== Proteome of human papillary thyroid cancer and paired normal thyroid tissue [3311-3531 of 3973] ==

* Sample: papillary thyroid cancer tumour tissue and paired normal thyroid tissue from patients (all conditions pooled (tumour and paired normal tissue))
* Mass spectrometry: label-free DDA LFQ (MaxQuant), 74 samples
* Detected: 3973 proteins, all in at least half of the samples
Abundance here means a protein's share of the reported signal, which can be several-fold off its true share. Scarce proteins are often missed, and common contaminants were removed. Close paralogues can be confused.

rank,gene,accession,name,amount (ppm),found_in
3311,RPL36A,P83881,Large ribosomal subunit protein eL42,7.2,44/74
3312,PLCG2,P16885,"1-phosphatidylinositol 4,5-bisphosphate phosphodiesterase gamma-2",7.2,52/74
3313,COA6,Q5JTJ3,Cytochrome c oxidase assembly factor 6 homolog,7.2,43/74
3314,IL6ST,P40189,Interleukin-6 receptor subunit beta,7.2,44/74
3315,PRKCB,P05771,Protein kinase C beta type,7.2,49/74
3316,FLYWCH2,Q96CP2,FLYWCH family member 2,7.2,58/74
3317,WDR91,A4D1P6,WD repeat-containing protein 91,7.2,56/74
3318,P3H1,Q32P28,Prolyl 3-hydroxylase 1,7.2,41/74
3319,CLCC1,Q96S66,Chloride channel CLIC-like protein 1,7.1,64/74
3320,VPS53,Q5VIR6,Vacuolar protein sorting-associated protein 53 homolog,7.1,41/74
3321,CPSF7,Q8N684,Cleavage and polyadenylation specificity factor subunit 7,7.1,52/74
3322,PPP4R3A,Q6IN85,Serine/threonine-protein phosphatase 4 regulatory subunit 3A,7.1,46/74
3323,FOXE1,O00358,Forkhead box protein E1,7.1,53/74
3324,NUP43,Q8NFH3,Nucleoporin Nup43,7.1,49/74
3325,PTPN9,P43378,Tyrosine-protein phosphatase non-receptor type 9,7.1,53/74
3326,SUPV3L1,Q8IYB8,"ATP-dependent RNA helicase SUPV3L1, mitochondrial",7.1,43/74
3327,VTI1B,Q9UEU0,Vesicle transport through interaction with t-SNAREs homolog 1B,7.1,59/74
3328,HOOK1,Q9UJC3,Protein Hook homolog 1,7.1,44/74
3329,GPC1,P35052,Glypican-1,7.1,37/74
3330,ANKHD1,Q8IWZ3,Ankyrin repeat and KH domain-containing protein 1,7.1,43/74
3331,EVL,Q9UI08,Ena/VASP-like protein,7.1,53/74
3332,TACC1,O75410,Transforming acidic coiled-coil-containing protein 1,7,60/74
3333,PI4KA,P42356,Phosphatidylinositol 4-kinase alpha,7,56/74
3334,SH3KBP1,Q96B97,SH3 domain-containing kinase-binding protein 1,7,56/74
3335,RABL3,Q5HYI8,Rab-like protein 3,7,44/74
3336,NEB,P20929,Nebulin,7,74/74
3337,CHDH,Q8NE62,"Choline dehydrogenase, mitochondrial",7,43/74
3338,SSC5D,A1L4H1,Soluble scavenger receptor cysteine-rich domain-containing protein SSC5D,7,48/74
3339,CMA1,P23946,Chymase,7,48/74
3340,MOV10,Q9HCE1,Helicase MOV-10,7,52/74
3341,RP2,O75695,Protein XRP2,7,50/74
3342,HIP1R,O75146,Huntingtin-interacting protein 1-related protein,7,54/74
3343,MUC1,P15941,Mucin-1,7,43/74
3344,DR1,Q01658,Protein Dr1,6.9,43/74
3345,SDHC,Q99643,"Succinate dehydrogenase cytochrome b560 subunit, mitochondrial",6.9,53/74
3346,TRMT61A,Q96FX7,tRNA (adenine(58)-N(1))-methyltransferase catalytic subunit TRMT61A,6.9,37/74
3347,COMMD2,Q86X83,COMM domain-containing protein 2,6.9,49/74
3348,IK,Q13123,Protein Red,6.9,51/74
3349,GATAD2B,Q8WXI9,Transcriptional repressor p66-beta,6.9,67/74
3350,WARS2,Q9UGM6,"Tryptophan--tRNA ligase, mitochondrial",6.9,43/74
3351,MRPL16,Q9NX20,Large ribosomal subunit protein uL16m,6.9,52/74
3352,RIOX2,Q8IUF8,Ribosomal oxygenase 2,6.9,57/74
3353,EIPR1,Q53HC9,EARP and GARP complex-interacting protein 1,6.9,45/74
3354,SBF1,O95248,Myotubularin-related protein 5,6.9,56/74
3355,YME1L1,Q96TA2,ATP-dependent zinc metalloprotease YME1L1,6.9,42/74
3356,PLOD1,Q02809,"Procollagen-lysine,2-oxoglutarate 5-dioxygenase 1",6.8,49/74
3357,SQSTM1,Q13501,Sequestosome-1,6.8,44/74
3358,SUOX,P51687,"Sulfite oxidase, mitochondrial",6.8,48/74
3359,EPB41L4B,Q9H329,Band 4.1-like protein 4B,6.8,52/74
3360,ACAD10,Q6JQN1,Acyl-CoA dehydrogenase family member 10,6.8,40/74
3361,MDP1,Q86V88,Magnesium-dependent phosphatase 1,6.8,54/74
3362,FIP1L1,Q6UN15,Pre-mRNA 3'-end-processing factor FIP1,6.8,56/74
3363,MST1,P26927,Hepatocyte growth factor-like protein,6.7,46/74
3364,CKMT2,P17540,"Creatine kinase S-type, mitochondrial",6.7,55/74
3365,THOC2,Q8NI27,THO complex subunit 2,6.7,50/74
3366,CLYBL,Q8N0X4,"Citramalyl-CoA lyase, mitochondrial",6.7,54/74
3367,CAP2,P40123,Adenylyl cyclase-associated protein 2,6.7,64/74
3368,NCK2,O43639,Cytoplasmic protein NCK2,6.7,55/74
3369,LBR,Q14739,Delta(14)-sterol reductase LBR,6.7,58/74
3370,CHST14,Q8NCH0,Carbohydrate sulfotransferase 14,6.7,39/74
3371,FECH,P22830,"Ferrochelatase, mitochondrial",6.7,53/74
3372,SETD7,Q8WTS6,Histone-lysine N-methyltransferase SETD7,6.7,52/74
3373,S100A12,P80511,Protein S100-A12,6.7,38/74
3374,DDB2,Q92466,DNA damage-binding protein 2,6.7,38/74
3375,DLGAP4,Q9Y2H0,Disks large-associated protein 4,6.7,50/74
3376,FOLR2,P14207,Folate receptor beta,6.6,43/74
3377,BZW2,Q9Y6E2,eIF5-mimic protein 1,6.6,40/74
3378,IGLV3-10,A0A075B6K4,Immunoglobulin lambda variable 3-10,6.6,50/74
3379,OXR1,Q8N573,Oxidation resistance protein 1,6.6,40/74
3380,H1-1,Q02539,Histone H1.1,6.6,45/74
3381,FCGBP,Q9Y6R7,IgGFc-binding protein,6.5,59/74
3382,C11orf68,Q9H3H3,UPF0696 protein C11orf68,6.5,42/74
3383,SYNJ2BP,P57105,Synaptojanin-2-binding protein,6.5,56/74
3384,CCDC88A,Q3V6T2,Girdin,6.5,47/74
3385,WNK1,Q9H4A3,Serine/threonine-protein kinase WNK1,6.5,52/74
3386,SPINT1,O43278,Kunitz-type protease inhibitor 1,6.5,44/74
3387,PDK2,Q15119,"[Pyruvate dehydrogenase (acetyl-transferring)] kinase isozyme 2, mitochondrial",6.5,46/74
3388,FMC1,Q96HJ9,Protein FMC1 homolog,6.4,45/74
3389,TRIR,Q9BQ61,Telomerase RNA component interacting RNase,6.4,44/74
3390,BSPRY,Q5W0U4,B box and SPRY domain-containing protein,6.4,45/74
3391,NBN,O60934,Nibrin,6.4,49/74
3392,GOLT1B,Q9Y3E0,Vesicle transport protein GOT1B,6.4,48/74
3393,CTPS1,P17812,CTP synthase 1,6.4,40/74
3394,YY1/YY2,P25490,Transcriptional repressor protein YY1,6.4,55/74
3395,AGPAT5,Q9NUQ2,1-acyl-sn-glycerol-3-phosphate acyltransferase epsilon,6.4,40/74
3396,RABEP2,Q9H5N1,Rab GTPase-binding effector protein 2,6.3,47/74
3397,RARRES2,Q99969,Retinoic acid receptor responder protein 2,6.3,60/74
3398,ITGA7,Q13683,Integrin alpha-7,6.3,54/74
3399,GJA1,P17302,Gap junction alpha-1 protein,6.3,40/74
3400,TCIRG1,Q13488,V-type proton ATPase 116 kDa subunit a 3,6.3,43/74
3401,PTPRE,P23469,Receptor-type tyrosine-protein phosphatase epsilon,6.3,38/74
3402,MRPL24,Q96A35,Large ribosomal subunit protein uL24m,6.3,44/74
3403,BTN3A3,O00478,Butyrophilin subfamily 3 member A3,6.3,51/74
3404,RYR1,P21817,Ryanodine receptor 1,6.3,69/74
3405,MRPS30,Q9NP92,Large ribosomal subunit protein mL65,6.3,42/74
3406,HK3,P52790,Hexokinase-3,6.3,51/74
3407,NDUFAF4,Q9P032,NADH dehydrogenase [ubiquinone] 1 alpha subcomplex assembly factor 4,6.3,56/74
3408,MRPL43,Q8N983,Large ribosomal subunit protein mL43,6.3,49/74
3409,GOLM2,Q6P4E1,Protein GOLM2,6.3,47/74
3410,PIP4K2B,P78356,Phosphatidylinositol 5-phosphate 4-kinase type-2 beta,6.3,64/74
3411,PRPF3,O43395,U4/U6 small nuclear ribonucleoprotein Prp3,6.3,60/74
3412,APOM,O95445,Apolipoprotein M,6.3,51/74
3413,RAB35,Q15286,Ras-related protein Rab-35,6.2,53/74
3414,LSR,Q86X29,Lipolysis-stimulated lipoprotein receptor,6.2,55/74
3415,PCID2,Q5JVF3,PCI domain-containing protein 2,6.2,50/74
3416,FMR1,Q06787,Fragile X messenger ribonucleoprotein 1,6.2,46/74
3417,FAS,P25445,Tumor necrosis factor receptor superfamily member 6,6.2,43/74
3418,CUTC,Q9NTM9,Copper homeostasis protein cutC homolog,6.2,48/74
3419,ABCB8,Q9NUT2,Mitochondrial potassium channel ATP-binding subunit,6.2,50/74
3420,GDAP1,Q8TB36,Ganglioside-induced differentiation-associated protein 1,6.2,49/74
3421,USP13,Q92995,Ubiquitin carboxyl-terminal hydrolase 13,6.2,41/74
3422,THOC3,Q96J01,THO complex subunit 3,6.2,41/74
3423,PDK1,Q15118,"[Pyruvate dehydrogenase (acetyl-transferring)] kinase isozyme 1, mitochondrial",6.2,52/74
3424,GPX8,Q8TED1,Probable glutathione peroxidase 8,6.2,37/74
3425,LRRK2,Q5S007,Leucine-rich repeat serine/threonine-protein kinase 2,6.2,60/74
3426,STAG1,Q8WVM7,Cohesin subunit SA-1,6.2,57/74
3427,PIR,O00625,Pirin,6.2,37/74
3428,CAMP,P49913,Cathelicidin antimicrobial peptide,6.2,54/74
3429,CLPP,Q16740,"ATP-dependent Clp protease proteolytic subunit, mitochondrial",6.1,49/74
3430,B3GAT3,O94766,Galactosylgalactosylxylosylprotein 3-beta-glucuronosyltransferase 3,6.1,47/74
3431,SLC38A10,Q9HBR0,Solute carrier family 38 member 10,6.1,52/74
3432,RAB11FIP1,Q6WKZ4,Rab11 family-interacting protein 1,6.1,51/74
3433,RCOR3/RCOR1,Q9P2K3,REST corepressor 3,6.1,55/74
3434,ZNF512,Q96ME7,Zinc finger protein 512,6.1,54/74
3435,BABAM2,Q9NXR7,BRISC and BRCA1-A complex member 2,6.1,48/74
3436,DRG1,Q9Y295,Developmentally-regulated GTP-binding protein 1,6.1,51/74
3437,KIF1B,O60333,Kinesin-like protein KIF1B,6.1,41/74
3438,KPNA4,O00629,Importin subunit alpha-3,6.1,53/74
3439,LANCL2,Q9NS86,LanC-like protein 2,6.1,53/74
3440,NEU1,Q99519,Sialidase-1,6.1,64/74
3441,STK3,Q13188,Serine/threonine-protein kinase 3,6.1,46/74
3442,NISCH,Q9Y2I1,Nischarin,6.1,37/74
3443,ACSL4,O60488,Long-chain-fatty-acid--CoA ligase 4,6,41/74
3444,TRA2A,Q13595,Transformer-2 protein homolog alpha,6,39/74
3445,TERF2IP,Q9NYB0,Telomeric repeat-binding factor 2-interacting protein 1,6,60/74
3446,CLPTM1,O96005,Putative lipid scramblase CLPTM1,6,56/74
3447,CDV3,Q9UKY7,Protein CDV3 homolog,6,52/74
3448,CYP51A1,Q16850,Lanosterol 14-alpha demethylase,6,51/74
3449,AASS,Q9UDR5,"Alpha-aminoadipic semialdehyde synthase, mitochondrial",6,55/74
3450,GOSR1,O95249,Golgi SNAP receptor complex member 1,6,44/74
3451,DST,Q03001,Dystonin,6,45/74
3452,PLBD2,Q8NHP8,Putative phospholipase B-like 2,6,57/74
3453,PPP4R2,Q9NY27,Serine/threonine-protein phosphatase 4 regulatory subunit 2,6,42/74
3454,GLRX5,Q86SX6,"Glutaredoxin-related protein 5, mitochondrial",6,52/74
3455,IDI1,Q13907,Isopentenyl-diphosphate Delta-isomerase 1,6,52/74
3456,MRPL15,Q9P015,Large ribosomal subunit protein uL15m,6,42/74
3457,ESRP1,Q6NXG1,Epithelial splicing regulatory protein 1,6,43/74
3458,TAX1BP3,O14907,Tax1-binding protein 3,6,38/74
3459,H1-2,P16403,Histone H1.2,6,53/74
3460,FGF2,P09038,Fibroblast growth factor 2,5.9,48/74
3461,DENND4C,Q5VZ89,DENN domain-containing protein 4C,5.9,44/74
3462,MEMO1,Q9Y316,Protein MEMO1,5.9,48/74
3463,NADSYN1,Q6IA69,Glutamine-dependent NAD(+) synthetase,5.9,53/74
3464,WTAP,Q15007,Pre-mRNA-splicing regulator WTAP,5.9,51/74
3465,BARGIN/SH3BP1,Q6ZT62,Bargin,5.9,48/74
3466,SEC24B,O95487,Protein transport protein Sec24B,5.8,54/74
3467,CD2BP2,O95400,CD2 antigen cytoplasmic tail-binding protein 2,5.8,53/74
3468,CELF2,O95319,CUGBP Elav-like family member 2,5.8,45/74
3469,PATJ,Q8NI35,InaD-like protein,5.8,52/74
3470,CHMP5,Q9NZZ3,Charged multivesicular body protein 5,5.8,44/74
3471,MRPL48,Q96GC5,Large ribosomal subunit protein mL48,5.8,50/74
3472,HLA-DPB1,P04440,"HLA class II histocompatibility antigen, DP beta 1 chain",5.8,38/74
3473,NEK7,Q8TDX7,Serine/threonine-protein kinase Nek7,5.8,53/74
3474,MAN1B1,Q9UKM7,"Endoplasmic reticulum mannosyl-oligosaccharide 1,2-alpha-mannosidase",5.8,44/74
3475,METTL26,Q96S19,Methyltransferase-like 26,5.8,57/74
3476,ABI2,Q9NYB9,Abl interactor 2,5.8,49/74
3477,MRPL38,Q96DV4,Large ribosomal subunit protein mL38,5.8,41/74
3478,NUDT19,A8MXV4,Acyl-coenzyme A diphosphatase NUDT19,5.7,45/74
3479,PPP2R5C,Q13362,Serine/threonine-protein phosphatase 2A 56 kDa regulatory subunit gamma isoform,5.7,40/74
3480,CYP27A1,Q02318,"Sterol 26-hydroxylase, mitochondrial",5.7,51/74
3481,SELENOO,Q9BVL4,"Protein adenylyltransferase SelO, mitochondrial",5.7,45/74
3482,YIPF6,Q96EC8,Protein YIPF6,5.7,54/74
3483,MT-ATP8,P03928,ATP synthase F(0) complex subunit 8,5.7,40/74
3484,EFL1,Q7Z2Z2,Elongation factor-like GTPase 1,5.7,37/74
3485,CNTN6,Q9UQ52,Contactin-6,5.7,41/74
3486,DCTN5,Q9BTE1,Dynactin subunit 5,5.7,42/74
3487,ISCA2,Q86U28,"Iron-sulfur cluster assembly 2 homolog, mitochondrial",5.7,42/74
3488,HEATR5B,Q9P2D3,HEAT repeat-containing protein 5B,5.6,38/74
3489,GATB,O75879,"Glutamyl-tRNA(Gln) amidotransferase subunit B, mitochondrial",5.6,52/74
3490,RASIP1,Q5U651,Ras-interacting protein 1,5.6,49/74
3491,ERG28,Q9UKR5,Ergosterol biosynthetic protein 28 homolog,5.6,52/74
3492,CWF19L1,Q69YN2,CWF19-like protein 1,5.6,60/74
3493,ISG15,P05161,Ubiquitin-like protein ISG15,5.6,42/74
3494,STK10,O94804,Serine/threonine-protein kinase 10,5.6,55/74
3495,MTHFR,P42898,Methylenetetrahydrofolate reductase (NADPH),5.6,38/74
3496,COQ5,Q5HYK3,"2-methoxy-6-polyprenyl-1,4-benzoquinol methylase, mitochondrial",5.6,51/74
3497,MICAL1,Q8TDZ2,[F-actin]-monooxygenase MICAL1,5.5,39/74
3498,APBB1IP,Q7Z5R6,Amyloid beta A4 precursor protein-binding family B member 1-interacting protein,5.5,51/74
3499,RPAP3,Q9H6T3,RNA polymerase II-associated protein 3,5.5,53/74
3500,VIRMA,Q69YN4,Protein virilizer homolog,5.5,51/74
3501,HOOK2,Q96ED9,Protein Hook homolog 2,5.5,39/74
3502,MOSPD2,Q8NHP6,Motile sperm domain-containing protein 2,5.5,52/74
3503,STRBP,Q96SI9,Spermatid perinuclear RNA-binding protein,5.5,43/74
3504,GUCY1B1,Q02153,Guanylate cyclase soluble subunit beta-1,5.5,54/74
3505,RRM1,P23921,Ribonucleoside-diphosphate reductase large subunit,5.5,41/74
3506,SLC35F6,Q8N357,Solute carrier family 35 member F6,5.5,44/74
3507,MFAP1,P55081,Microfibrillar-associated protein 1,5.5,40/74
3508,MTHFS,P49914,5-formyltetrahydrofolate cyclo-ligase,5.5,44/74
3509,HDDC2,Q7Z4H3,5'-deoxynucleotidase HDDC2,5.5,42/74
3510,JMJD7,P0C870,Bifunctional peptidase and (3S)-lysyl hydroxylase JMJD7,5.5,40/74
3511,CTNNAL1,Q9UBT7,Alpha-catulin,5.4,45/74
3512,SRPX,P78539,Sushi repeat-containing protein SRPX,5.4,46/74
3513,TMED3,Q9Y3Q3,Transmembrane emp24 domain-containing protein 3,5.4,47/74
3514,RBM12B,Q8IXT5,RNA-binding protein 12B,5.4,48/74
3515,RNF20,Q5VTR2,E3 ubiquitin-protein ligase BRE1A,5.4,55/74
3516,TMEM165,Q9HC07,Putative divalent cation/proton antiporter TMEM165,5.4,41/74
3517,NDUFAF2,Q8N183,NADH dehydrogenase [ubiquinone] 1 alpha subcomplex assembly factor 2,5.4,52/74
3518,CXADR,P78310,Coxsackievirus and adenovirus receptor,5.4,42/74
3519,SURF6,O75683,Surfeit locus protein 6,5.4,37/74
3520,C17orf75,Q9HAS0,Protein Njmu-R1,5.4,43/74
3521,NOP10,Q9NPE3,H/ACA ribonucleoprotein complex subunit 3,5.4,39/74
3522,PRR12,Q9ULL5,Proline-rich protein 12,5.4,51/74
3523,SLC29A1,Q99808,Equilibrative nucleoside transporter 1,5.4,51/74
3524,ALG11,Q2TAA5,"GDP-Man:Man(3)GlcNAc(2)-PP-Dol alpha-1,2-mannosyltransferase",5.4,40/74
3525,LRRFIP2,Q9Y608,Leucine-rich repeat flightless-interacting protein 2,5.3,51/74
3526,MPG,P29372,DNA-3-methyladenine glycosylase,5.3,41/74
3527,MAGED2,Q9UNF1,Melanoma-associated antigen D2,5.3,55/74
3528,GTPBP4,Q9BZE4,GTP-binding protein 4,5.3,43/74
3529,NPC1,O15118,NPC intracellular cholesterol transporter 1,5.3,41/74
3530,OGA,O60502,Protein O-GlcNAcase,5.3,42/74
3531,ERGIC3,Q9Y282,Endoplasmic reticulum-Golgi intermediate compartment protein 3,5.3,40/74